# Crosslinked interactome of HA-tagged CyRPA in Plasmodium falciparum schizonts

CyRPA is part of the PfRh5–CyRPA–PfRipr (RCR) invasion complex of Plasmodium falciparum. Before extraction, saponin-released schizonts were treated with DSP, a thiol-cleavable amine-reactive crosslinker, to preserve weak or transient interactions. HA-tagged CyRPA was then immunoprecipitated with anti-HA beads. Crosslinked untagged 3D7 parasites were used as the control.

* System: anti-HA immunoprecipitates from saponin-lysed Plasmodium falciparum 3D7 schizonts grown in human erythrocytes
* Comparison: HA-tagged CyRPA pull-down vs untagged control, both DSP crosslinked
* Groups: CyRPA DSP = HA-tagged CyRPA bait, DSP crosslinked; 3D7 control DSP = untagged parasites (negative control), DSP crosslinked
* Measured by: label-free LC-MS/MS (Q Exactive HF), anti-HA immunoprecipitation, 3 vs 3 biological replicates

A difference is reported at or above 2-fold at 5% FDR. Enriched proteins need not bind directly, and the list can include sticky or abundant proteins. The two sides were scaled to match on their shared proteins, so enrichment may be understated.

Of 449 proteins compared, 17 were enriched.

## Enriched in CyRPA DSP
* RH5 – Reticulocyte-binding protein homolog 5 [Q8IFM5] — 2200-fold, 3/3 agree
* PF3D7_1344200 – Endoplasmic reticulum chaperone GRP170 [C0H5H0] — 36-fold, 3/3 agree
* MSP9 – Merozoite surface protein 9 [Q8I5D2] — 14-fold, 3/3 agree
* PF3D7_1335100 – Merozoite surface protein 7 [Q8IDX8] — 11-fold, 3/3 agree
* MSP1 – Merozoite surface protein 1 [Q8I0U8] — 9.9-fold, 3/3 agree
* PF3D7_1451800 – Sortilin [Q8IKV8] — 7.8-fold, 3/3 agree
* PF3D7_0917900 – Endoplasmic reticulum chaperone BIP [Q8I2X4] — 5.9-fold, 3/3 agree
* ERC – Endoplasmic reticulum-resident calcium binding protein [Q8IIR7] — 5-fold, 3/3 agree
* PF3D7_1308300 – 40S ribosomal protein S27 [Q8IEN2] — 4.3-fold, 3/3 agree
* PF3D7_1352500 – Thioredoxin-related protein, putative [Q8IDH5] — 3.2-fold, 3/3 agree

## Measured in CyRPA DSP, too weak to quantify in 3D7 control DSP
* CyRPA – Cysteine-rich protective antigen [Q8IFM8] — 3/3 replicates
* PF3D7_1133400 – Apical membrane antigen 1 [Q7KQK5] — 3/3 replicates
* PF3D7_1218000 – Thrombospondin-related apical membrane protein [Q8I5M8] — 3/3 replicates
* PF3D7_1404700 – Cysteine-rich small secreted protein CSS, putative [Q8IM47] — 3/3 replicates
* PF3D7_1461300 – 40S ribosomal protein S28e, putative [Q8IKL9] — 3/3 replicates
* DPAP1 – Dipeptidyl aminopeptidase 1 [Q8IIJ9] — 3/3 replicates
* ACT2 – Actin-2 [Q8ILW9] — 3/3 replicates

With crosslinking, PfRh5 is strongly co-enriched, and PfPTRAMP and PfCSS are detected only with the CyRPA bait. This matches the proposal that a PTRAMP–CSS heterodimer joins RCR to form a five-protein complex. Merozoite surface proteins (MSP1, MSP7, MSP9) and AMA1 also appear, and some of these may be crosslinked neighbours on the merozoite surface rather than direct partners.